rbbp7 (Histone-binding protein RBBP7) in Xenopus tropicalis

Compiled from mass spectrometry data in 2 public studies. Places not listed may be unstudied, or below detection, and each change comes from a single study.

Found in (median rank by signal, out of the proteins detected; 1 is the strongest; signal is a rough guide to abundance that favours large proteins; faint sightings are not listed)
* embryo	no. 210 of 1900 (1 study)
* toe tip	no. 790 of 2300 (1 study)
* toe tip with claw	no. 1000 of 2100 (1 study)
* back skin	no. 1200 of 2100 (1 study)

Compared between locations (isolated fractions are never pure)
* Xenopus tropicalis | clawless outer toe tips vs back skin | 2.6× higher (n=3)